cbp-1 Protein cbp-1, Caenorhabditis elegans

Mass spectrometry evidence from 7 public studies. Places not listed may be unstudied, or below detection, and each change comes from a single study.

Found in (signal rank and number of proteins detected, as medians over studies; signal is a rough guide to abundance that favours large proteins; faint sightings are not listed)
young adult	rank 2300 of 5200 (2 studies, 1400 to 3200)
whole animal	rank 3400 of 5500 (2 studies, 3100 to 3700)

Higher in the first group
day 6 vs day 0, wild type [insoluble protein aggregates from Caenorhabditis elegans]: 1.5-fold (n=3)
ufd-3 mutant vs wild type [whole Caenorhabditis elegans worms]: 2.9-fold (n=3)

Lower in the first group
added Hsp17 vs no added chaperone [soluble fraction of lysate from non-synchronized hsp-17 deletion Caenorhabditis elegans heated at 37 °C]: 1.7-fold (n=4)

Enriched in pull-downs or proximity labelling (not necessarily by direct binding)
DAF-16::TurboID pull-down vs control line pull-down, wild-type background [streptavidin pull-downs of biotinylated proteins from whole Caenorhabditis elegans animals]: 21-fold (n=3)
DAF-16::TurboID pull-down in daf-2(e1370) vs control line pull-down [streptavidin pull-downs of biotinylated proteins from whole Caenorhabditis elegans animals]: 110-fold (n=3)
UFD-3 TurboID pull-down vs no TurboID control [streptavidin pull-downs from Caenorhabditis elegans worms]: 12-fold (n=3)